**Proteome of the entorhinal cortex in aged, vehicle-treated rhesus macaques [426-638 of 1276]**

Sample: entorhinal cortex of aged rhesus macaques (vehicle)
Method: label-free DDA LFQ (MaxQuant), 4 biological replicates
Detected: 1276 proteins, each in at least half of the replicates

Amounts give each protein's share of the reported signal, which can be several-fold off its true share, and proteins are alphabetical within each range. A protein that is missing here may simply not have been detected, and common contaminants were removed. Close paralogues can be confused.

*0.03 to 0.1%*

| Gene | Name |
| --- | --- |
| ARF5 | ADP-ribosylation factor |
| ARPC3 | Actin-related protein 2/3 complex subunit 3 |
| ECHS1 | Enoyl-CoA hydratase, mitochondrial |
| EPB41L1 | Erythrocyte membrane protein band 4.1 like 1 |
| GMFB | Glia maturation factor |
| LOC114675455 | Sidoreflexin |
| NDUFV1 | NADH dehydrogenase [ubiquinone] flavoprotein 1, mitochondrial |
| PHYHIP | Phytanoyl-CoA hydroxylase-interacting protein |
| PITHD1 | PITH domain-containing protein 1 |
| SLC12A5 | Solute carrier family 12 member 5 |
| TTYH1 | Protein tweety homolog |

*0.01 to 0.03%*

| Gene name | Name |
| --- | --- |
| AARS1 | Alanine--tRNA ligase |
| ACAT2 | Acetyl-CoA acetyltransferase 2 |
| ACLY | ATP-citrate synthase |
| ACTR2 | Actin-related protein 2 |
| ACTR3 | Actin-related protein 3 |
| ACTR3B | Actin related protein 3B |
| ACYP2 | Acylphosphatase |
| ADH5 | S-(hydroxymethyl)glutathione dehydrogenase |
| AHCY | Adenosylhomocysteinase |
| AHSA1 | Activator of 90 kDa heat shock protein ATPase homolog 1 |
| AK4 | GTP:AMP phosphotransferase AK3, mitochondrial |
| AKAP12 | A-kinase anchoring protein 12 |
| AKR1B10 |  |
| AKR7L | Aldo-keto reductase family 7, member A2 (aflatoxin aldehyde reductase) |
| ALDH1A1 | aldehyde dehydrogenase (NAD(+)) |
| ALDH1L1 | 10-formyltetrahydrofolate dehydrogenase |
| ALDH6A1 | Methylmalonate-semialdehyde/malonate-semialdehyde dehydrogenase [acylating], mitochondrial |
| ANK2 | Ankyrin 2 |
| ANXA2 | Annexin |
| ANXA7 | Annexin |
| AP3B2 | AP-3 complex subunit beta |
| APOE | Apolipoprotein E |
| ARHGAP1 | Rho GTPase activating protein 1 |
| ARL6IP5 | PRA1 family protein |
| ARL8B | ADP-ribosylation factor-like protein 8B |
| ARPC2 | Actin-related protein 2/3 complex subunit 2 |
| ATL1 | Atlastin-1 |
| ATP2A2 | Calcium-transporting ATPase |
| ATP2B3 | Calcium-transporting ATPase |
| ATP5E | ATP synthase F1 subunit epsilon |
| ATP6V0D1 | V-type proton ATPase subunit |
| ATP6V1D | V-type proton ATPase subunit D |
| BLVRB | Flavin reductase (NADPH) |
| CA1 | Carbonic anhydrase 1 |
| CADM1 | Cell adhesion molecule 1 |
| CADPS | Calcium dependent secretion activator |
| CALB1 | Calbindin |
| CCT2 | T-complex protein 1 subunit beta |
| CCT4 | T-complex protein 1 subunit delta |
| CCT5 | T-complex protein 1 subunit epsilon |
| CCT6A | Chaperonin containing TCP1 subunit 6A |
| CCT8 | T-complex protein 1 subunit theta |
| CD200 | OX-2 membrane glycoprotein |
| CD9 | Tetraspanin |
| CDC37 | Hsp90 co-chaperone Cdc37 |
| CDH13 | Cadherin-13 |
| CLU | Clusterin |
| CMPK1 | UMP-CMP kinase |
| COX7A2L | Cytochrome c oxidase subunit 7A2-like, mitochondrial |
| CPNE6 | Copine-6 |
| CTBP1 | C-terminal-binding protein 1 |
| CTSB | Cathepsin B |
| CYFIP2 | Cytoplasmic FMR1-interacting protein |
| DCTN2 | Dynactin subunit 2 |
| DNAJC6 | Auxilin |
| DNM3 | Dynamin-3 |
| DPP6 | A-type potassium channel modulatory protein DPP6 |
| DSTN | Destrin isoform a |
| EEF1B2 | Elongation factor 1-beta |
| EEF2 | Elongation factor 2 |
| EFHD2 | EF-hand domain family member D2 |
| EIF5A | Eukaryotic translation initiation factor 5A |
| EPB41L2 | Erythrocyte membrane protein band 4.1 like 2 |
| EPN1 | Epsin 1 |
| ESD | S-formylglutathione hydrolase |
| ETFA | Electron transfer flavoprotein subunit alpha |
| ETFB | Electron transfer flavoprotein subunit beta |
| EZR | Ezrin |
| FASN | Fatty acid synthase |
| FDPS | Farnesyl pyrophosphate synthase |
| FIS1 | Mitochondrial fission 1 protein |
| FKBP2 | peptidylprolyl isomerase |
| FN3K | protein-ribulosamine 3-kinase |
| FTL | Ferritin |
| FXYD7 | FXYD domain-containing ion transport regulator |
| GANAB | Neutral alpha-glucosidase AB |
| GET3 | Guided entry of tail-anchored proteins factor 3, ATPase |
| GJA1 | Gap junction protein |
| GLO1 | Lactoylglutathione lyase |
| GLOD4 | Glyoxalase domain-containing protein 4 |
| GNAQ | Guanine nucleotide-binding protein subunit alpha |
| GNAS |  |
| GNAZ | Guanine nucleotide-binding protein G(z) subunit alpha |
| GNB5 | Guanine nucleotide-binding protein subunit beta-5 |
| GNG3 | Guanine nucleotide-binding protein subunit gamma |
| GNG7 | Guanine nucleotide-binding protein subunit gamma |
| GPD2 | Glycerol-3-phosphate dehydrogenase |
| GRB2 | Growth factor receptor-bound protein 2 |
| GSTT2 | glutathione transferase |
| HADH | Hydroxyacyl-coenzyme A dehydrogenase, mitochondrial |
| HAGH | Hydroxyacylglutathione hydrolase, mitochondrial |
| HDGF | Heparin binding growth factor |
| HEBP1 | Heme-binding protein 1 |
| HEPACAM | Hepatic and glial cell adhesion molecule |
| HINT2 | Histidine triad nucleotide binding protein 2 |
| HMGB1 | High mobility group protein B1 |
| HNRNPH2 |  |
| HNRNPR | Heterogeneous nuclear ribonucleoprotein R isoform 2 |
| HNRNPU | Heterogeneous nuclear ribonucleoprotein U |
| HPCAL4 | Hippocalcin-like protein 4 |
| HRAS | small monomeric GTPase |
| HSPA4 | Heat shock 70 kDa protein 4 |
| IARS2 | Isoleucine--tRNA ligase, mitochondrial |
| IDH3G | Isocitrate dehydrogenase [NAD] subunit, mitochondrial |
| KGD4 | Alpha-ketoglutarate dehydrogenase subunit 4 |
| KRAS | KRAS proto-onco, GTPase |
| LAP3 | Cytosol aminopeptidase |
| LETM1 | Mitochondrial proton/calcium exchanger protein |
| LOC706480 | Nucleosome assembly protein 1-like 1 |
| LOC709274 | Peptidase S1 domain-containing protein |
| LSAMP | Limbic system associated membrane protein |
| MAP2K2 | Dual specificity mitogen-activated protein kinase kinase 2 |
| MAPK3 | Mitogen-activated protein kinase |
| ME3 | Malic enzyme |
| MGST3 | Glutathione S-transferase 3, mitochondrial |
| MPC2 | Mitochondrial pyruvate carrier |
| MPI | Mannose-6-phosphate isomerase |
| MTARC2 | Mitochondrial amidoxime reducing component 2 |
| MTCH2 | Mitochondrial carrier homolog 2 |
| MYL6 | Myosin light polypeptide 6 |
| NAPA | NSF attachment protein alpha |
| NAPG | Gamma-soluble NSF attachment protein |
| NAXE | NAD(P)H-hydrate epimerase |
| NCALD | Neurocalcin-delta |
| NCAM2 | Neural cell adhesion molecule 2 |
| NCAN | Neurocan core protein |
| NCL | Nucleolin |
| NDUFA12 | NADH dehydrogenase [ubiquinone] 1 alpha subcomplex subunit 12 |
| NDUFA5 | NADH dehydrogenase [ubiquinone] 1 alpha subcomplex subunit 5 |
| NDUFB11 | NADH dehydrogenase [ubiquinone] 1 beta subcomplex subunit 11, mitochondrial |
| NDUFB4 | NADH dehydrogenase [ubiquinone] 1 beta subcomplex subunit 4 |
| NDUFB8 | NADH dehydrogenase [ubiquinone] 1 beta subcomplex subunit 8, mitochondrial |
| NDUFB9 | NADH dehydrogenase [ubiquinone] 1 beta subcomplex subunit 9 |
| NDUFS2 | NADH dehydrogenase [ubiquinone] iron-sulfur protein 2, mitochondrial |
| NDUFS3 | NADH dehydrogenase [ubiquinone] iron-sulfur protein 3, mitochondrial |
| NDUFS6 | NADH:ubiquinone oxidoreductase subunit S6 |
| NEGR1 | Neuronal growth regulator 1 |
| NHERF1 | Na(+)/H(+) exchange regulatory cofactor NHE-RF1 |
| NUTF2 | Nuclear transport factor 2 |
| OLA1 | Obg-like ATPase 1 |
| OPALIN | Opalin |
| OPCML | Opioid binding protein/cell adhesion molecule like |
| OXR1 | Oxidation resistance protein 1 |
| PAFAH1B1 | Platelet-activating factor acetylhydrolase IB subunit alpha |
| PAFAH1B3 | Platelet-activating factor acetylhydrolase IB subunit alpha1 |
| PCBP1 | Poly(rC)-binding protein 1 |
| PCYOX1 | Prenylcysteine oxidase 1 |
| PGM1 | EF-hand calcium-binding domain-containing protein 7 |
| PGRMC1 | Membrane-associated progesterone receptor component 1 |
| PHB1 | Prohibitin |
| PHGDH | D-3-phosphoglycerate dehydrogenase |
| PHPT1 | 14 kDa phosphohistidine phosphatase |
| PIP4K2B | 1-phosphatidylinositol-5-phosphate 4-kinase |
| PITPNA | Phosphatidylinositol transfer protein alpha isoform |
| PPP1R7 | Protein phosphatase 1 regulatory subunit 7 |
| PPT1 | Palmitoyl-protein thioesterase 1 |
| PRKACB | cAMP-dependent protein kinase |
| PRKCA | Protein kinase C |
| PRKCB | Protein kinase C |
| PSMA1 | Proteasome subunit alpha type-1 |
| PSMA5 | Proteasome subunit alpha type |
| PTGDS | Prostaglandin-H2 D-isomerase |
| PTPA | Serine/threonine-protein phosphatase 2A activator |
| RAB1B | small monomeric GTPase |
| RAB5A | small monomeric GTPase |
| RANBP1 | Ran-specific GTPase-activating protein |
| RAP1GDS1 | Rap1 GTPase-GDP dissociation stimulator 1 |
| RAP2A | Ras-related protein Rap-2 |
| RIDA | 2-iminobutanoate/2-iminopropanoate deaminase |
| RPH3A | Rabphilin-3A |
| S100A6 | Protein S100 |
| SARS1 | Serine--tRNA ligase, cytoplasmic |
| SDHA | Succinate dehydrogenase [ubiquinone] flavoprotein subunit, mitochondrial |
| SET | SET nuclear proto-onco |
| SFXN1 | Sidoreflexin |
| SH3BGRL | SH3 domain-binding glutamic acid-rich-like protein |
| SH3GLB2 | Endophilin-B2 |
| SLC25A11 | Mitochondrial 2-oxoglutarate/malate carrier protein |
| SLC25A22 | Mitochondrial glutamate carrier 1 |
| SLC2A1 | Solute carrier family 2, facilitated glucose transporter member 1 |
| SLC8A2 | Solute carrier family 8 member A2 |
| SNX3 | Sorting nexin-3 |
| SOD1 | Superoxide dismutase [Cu-Zn] |
| SRSF3 | Serine/arginine-rich splicing factor 3 |
| SVIP | Small VCP interacting protein |
| SYNPR | Synaptoporin |
| TCP1 | T-complex protein 1 subunit alpha |
| TF | Serotransferrin |
| TLN2 | Talin 2 |
| TMOD2 | Tropomodulin 2 |
| TOLLIP | Toll-interacting protein |
| TOMM70 | Mitochondrial import receptor subunit TOM70 |
| TPD52 | Tumor protein D52 |
| TST | Sulfurtransferase |
| TXNL1 | Thioredoxin-like protein 1 |
| UBQLN2 | Ubiquilin-2 |
| UGP2 | UTP--glucose-1-phosphate uridylyltransferase |
| VAPA | Vesicle-associated membrane protein-associated protein A |
| VAT1 | Synaptic vesicle membrane protein VAT-1 homolog |
| VAT1L | Synaptic vesicle membrane protein VAT-1 homolog-like |
| VPS35 | Vacuolar protein sorting-associated protein 35 |
| WARS1 | Tryptophan--tRNA ligase, cytoplasmic |